Furin (FURIN) in Homo sapiens

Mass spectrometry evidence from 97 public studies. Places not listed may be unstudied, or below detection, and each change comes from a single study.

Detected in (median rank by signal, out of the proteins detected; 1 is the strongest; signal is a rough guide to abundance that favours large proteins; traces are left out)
sweat; #190 of 920 (2 studies, 180 to 190)
saliva; #360 of 790 (7 studies, 190 to 490)
tear fluid; #880 of 2400 (3 studies, 540 to 1400)
tear fluid and conjunctival cells; #690 of 1100 (1 study)
sputum; #970 of 2000 (1 study)
bile; #1100 of 2000 (2 studies)
urine; #1300 of 2100 (4 studies, 1000 to 1400)
hCMEC/D3 cells; #1600 of 3200 (1 study)
stem cell-derived islets; #2300 of 4700 (1 study)
RERF-LC-KJ cells; #2000 of 3300 (1 study)
induced hepatocytes; #2700 of 5900 (1 study)
Huh7 cells; #3600 of 9000 (4 studies, 2900 to 5300)
hepatocytes; #2900 of 4600 (2 studies, 2400 to 3500)
CD4+ T cells; #3900 of 7700 (1 study)
placenta barrier model; #3800 of 7000 (1 study)
T cells; #3300 of 5100 (1 study)
K562 cells; #4400 of 7700 (3 studies, 4300 to 5200)
N/TERT-1 keratinocytes; #4200 of 6900 (1 study)
U2OS cells; #4700 of 8700 (1 study)
LPS141 cells; #4200 of 6600 (1 study)
pancreatic islets; #4700 of 6900 (1 study)
HT-1080 cells; #5200 of 8500 (2 studies, 5100 to 5300)
IMR-90 cells; #4900 of 7500 (1 study)
skin organoid epidermis; #4800 of 7100 (1 study)
SU.86.86 cells; #5200 of 7900 (1 study)
Flp-In T-REx 293 cells; #5400 of 8300 (1 study)
lung endothelial cells; #5400 of 8500 (1 study)
trophectoderm-like cells; #5500 of 8600 (1 study)
lung; #5600 of 8800 (1 study)
blood outgrowth endothelial cells; #5600 of 8300 (1 study)
HEK293 cells; #5800 of 8800 (4 studies, 4000 to 7300)
SH-SY5Y cells; #5700 of 8400 (1 study)
1321N1 cells; #6500 of 11000 (1 study)
aortic endothelial cells; #5900 of 8600 (1 study)
MDA-MB-231 cells; #6200 of 9400 (1 study)
SK-MEL-28 cells; #6700 of 11000 (1 study)
iPSC-derived cardiomyocytes; #7500 of 11000 (1 study)

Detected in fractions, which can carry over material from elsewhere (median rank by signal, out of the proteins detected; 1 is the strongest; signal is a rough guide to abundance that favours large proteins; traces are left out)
colorectal cancer organoids, culture medium; #680 of 3700 (1 study)
HEK293T cells, extracellular vesicles; #570 of 2500 (1 study)
BxPC-3 cells, culture medium; #580 of 2600 (1 study)
LS1034 cells, culture medium; #1200 of 5700 (1 study)
A549 cells, late endosomes (Homo sapiens with Influenza A virus); #1600 of 7200 (1 study)
A549 cells, early endosomes (Homo sapiens with Influenza A virus); #2200 of 7400 (1 study)

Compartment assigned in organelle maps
golgi apparatus; liver
plasma membrane; THP-1 cells

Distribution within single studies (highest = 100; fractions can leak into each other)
HCC1569 cells 100, HCC1187 cells 88, SK-BR-3 cells 82, HCC70 cells 66, down to MCF7 cells 48
SUM149PT cells 100, HCC1143 cells 70, BT-20 cells 59, HCC38 cells 59, down to MCF7 cells 42
HCC2157 cells 100, MDA-MB-231 cells 71, SUM185PE cells 71, HCC1937 cells 68, down to MDA-MB-453 cells 43
TALL-104 cells 100, ALL-PO cells 76, MHH-CALL-2 cells 62, KARPAS-45 cells 60, down to HAL-01 cells 23
NCI-H1437 cells culture medium 100, NCI-H1975 cells culture medium 7, NCI-H23 cells culture medium 2

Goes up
embryoid bodies differentiated from human HS980 embryonic stem cells vs human HS980 embryonic stem cells | embryoid body differentiation vs undifferentiated stem cells | 1.3-fold (n=3)
serum-free conditioned medium of human HTB94 chondrosarcoma cells | ADAM15 siRNA knockdown vs non-targeting control siRNA | 1.9-fold (n=3)
human Huh7 hepatoma cells | 10 mM FAC vs untreated | 1.6-fold (n=4)
induced hepatocytes differentiated from human iPSCs in culture vs human induced pluripotent stem cells | induced hepatocytes vs iPSCs, both control | 1.5-fold (n=5)
human iPSC-derived endothelial cells vs human induced pluripotent stem cells | iPSC-derived endothelial cells (day 21) vs undifferentiated iPSCs | 4.6-fold (n=3)
human Ff-I01 iPSCs differentiated into hepatocyte-like cells in 2D culture | day 7 of differentiation vs day 0 iPSCs | 1.6-fold (n=3)
human Ff-I01 iPSCs differentiated into hepatocyte-like cells in 2D culture | day 9 of differentiation vs day 0 iPSCs | 2-fold (n=3)
human Ff-I01 iPSCs differentiated into hepatocyte-like cells in 2D culture | day 11 of differentiation vs day 0 iPSCs | 3.4-fold (n=3)
human Ff-I01 iPSCs differentiated into hepatocyte-like cells in 2D culture | day 13 of differentiation vs day 0 iPSCs | 4.5-fold (n=3); this study has 2 more such comparisons
lysosomes isolated by Lyso-IP from human K562 CRISPRi cells (total lysosomal extract) | ATP6V1E1 knockdown vs non-targeting control | 2.9-fold (n=3)
human K562 chronic myeloid leukemia cells and their imatinib-resistant derivative ImR | imatinib vs untreated in K562 | 1.5-fold (n=4)
immortalized human KM155C25 skeletal muscle satellite cells | differentiation day 2 (48 h) vs proliferating myoblasts (day -1) | 1.3-fold (n=3)
immortalized human KM155C25 skeletal muscle satellite cells | differentiation day 3 (72 h) vs proliferating myoblasts (day -1) | 1.6-fold (n=3)
immortalized human KM155C25 skeletal muscle satellite cells | differentiation day 4 (96 h) vs proliferating myoblasts (day -1) | 1.4-fold (n=3)
liver tissue of hepatocellular carcinoma patients | hepatocellular carcinoma tumor vs matched adjacent non-tumor tissue | 4.3-fold (n=8)
human MDA-MB-231 triple-negative breast cancer cells | cisplatin-resistant vs cisplatin-sensitive | 2.2-fold (n=3)
human SH-SY5Y neuroblastoma cells | differentiation for 10 days vs undifferentiated, wild type | 1.7-fold (n=3)
human SU-DHL-6 diffuse large B cell lymphoma cells | DOT1L inhibitor plus EZH2 inhibitor vs DMSO | 3.1-fold (n=4)
urine of adult people | CKD stage 5 vs healthy controls | 3.3-fold (n=6)

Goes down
adrenal gland tissue from children | adrenocortical tumour vs normal adrenal tissue | 2.1-fold (n=32)
human ASC/TERT1 adipose-derived mesenchymal stem cells carrying an empty vector | osteogenic induction for 14 days vs growth medium (day 0), mock control cells | 1.5-fold (n=3)
cultured human cells | covalent PIN1 inhibitor CL41 vs DMSO | 1.5-fold (n=2)
human HCT-116 colon cancer cells | CB039 (24 h) vs DMSO | 3.1-fold (n=4)
human HCT-116 colon cancer cells | CB093 (24 h) vs DMSO | 2.3-fold (n=4)
human HEK293 cells | COX6B1 knockout vs wild type | 1.7-fold (n=3)
human HEK293 wild-type cells | hypoxia (1% O2, 1 week) vs normoxia (21% O2) | 2.2-fold (n=3)
human HEK293T cells | MLN4924 (2 µM, 24 h) vs DMSO | 1.8-fold (n=3)
human Hep3B hepatoma cells with endogenous PNPLA3 (HiBiT-tagged) | PNPLA3-I148M vs wild-type PNPLA3 | 1.3-fold (n=8)
human HMC3 microglial cells | narciclasine (24 h) vs DMSO | 1.5-fold (n=3)
human HMC3 microglial cells | Torin2 (24 h) vs DMSO | 2.6-fold (n=3)
human HT-1080 cells | NCGC-6782 (1 µM, 24 h) vs DMSO | 2.1-fold (n=4)
human Huh7.5 hepatoma cells transduced with lentivirus | Zika virus infection vs mock, in empty-vector control cells | 3.1-fold (n=4)
human iPSC-derived cells carrying doxycycline-inducible NGN2, cultured feeder-free | day 14 of neuronal induction vs undifferentiated iPSCs | 1.6-fold (n=3)
human MCF7 breast cancer cells | long-term estrogen-deprived (LTED) vs parental, both serum-starved and unstimulated | quantified only in parental 0 min (n=3)
serum-free culture medium of human MDA-MB-231 breast cancer cells | palbociclib (7 days) vs DMSO | 1.7-fold (n=3)
human PaTu-8902 pancreatic cancer cells | 5 uM brequinar (7 days) vs DMSO | 2.5-fold (n=3)
in vitro differentiated human SGBS adipocytes | 10 µM TBBPA vs DMSO (4 days) | 2.9-fold (n=4)
in vitro differentiated human SGBS adipocytes | 10 µM TCBPA vs DMSO (8 days) | 2.6-fold (n=4)
PMA-differentiated human THP-1 macrophages | MVA infection (12 h) vs mock-infected (12 h) | 3.7-fold (n=2)
PMA-differentiated human THP-1 macrophages | MVA infection with cytosine arabinoside (12 h) vs mock-infected (12 h) | 4.1-fold (n=2)
urine of people in living kidney transplantation | recipients 4 weeks after transplantation vs donors before transplantation | 1.7-fold (n=23)

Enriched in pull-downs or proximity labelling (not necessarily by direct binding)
PhastID proximity-labeling streptavidin pull-downs from human A549 cells | wild-type KRAS PhastID pull-down vs no-bait control | quantified only in KRAS WT bait (n=3)
PhastID proximity-labeling streptavidin pull-downs from human A549 cells | KRAS G12C PhastID pull-down vs no-bait control | quantified only in KRAS G12C bait (n=3)
anti-FLAG pull-downs from human HaCaT keratinocytes expressing FLAG-tagged dengue virus envelope protein | E273T envelope pull-down vs control pull-down | quantified only in HaCaT E273T (n=3)
streptavidin pull-downs of biotinylated proteins from human Flp-In T-REx 293 cells expressing TurboID fusions | TurboID-TMEM192 vs cytosolic TurboID-NES, both after starvation and replenishment | quantified only in TMEM192 replenished (n=3)
streptavidin pull-downs from ER membrane fractions of human HEK293T cells treated with oleic acid | TurboID-TMEM120A vs TurboID-NES | 11-fold (n=3)
anti-FLAG pull-downs from human Huh7 cells expressing FLAG-tagged dengue virus envelope protein | wild-type envelope pull-down vs control pull-down | quantified only in Huh7 WT E (n=3)
anti-FLAG pull-downs from human Huh7 cells expressing FLAG-tagged dengue virus envelope protein | E273T envelope pull-down vs control pull-down | quantified only in Huh7 E273T (n=3)
streptavidin pull-downs of newly synthesized extracellular matrix proteins from human NCI-H358 lung carcinoma cell tumoroids | Ac4GalNAz-labelled pull-down vs vehicle (DMSO) pull-down | quantified only in tumoroid Ac4GalNAz (n=4)

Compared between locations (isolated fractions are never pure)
Homo sapiens A549 cells | late vs early endosomes, infected without amphotericin B | 1.6-fold higher (n=3)
Homo sapiens | liver sinusoidal endothelial cells vs hepatocytes | 7.3-fold lower (n=3)